**UBA3 – Ubiquitin like modifier activating enzyme 3, Chlorocebus sabaeus**

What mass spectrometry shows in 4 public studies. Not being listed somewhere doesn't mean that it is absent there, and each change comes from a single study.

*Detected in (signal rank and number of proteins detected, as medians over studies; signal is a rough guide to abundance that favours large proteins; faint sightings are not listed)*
Vero E6 cells	#1200 of 5100 (2 studies, 600 to 1700)
Vero E6 cells (Chlorocebus sabaeus with Severe acute respiratory syndrome coronavirus 2)	#1500 of 4400 (3 studies, 1500 to 1600)
COS-7 cells	#2500 of 7900 (1 study)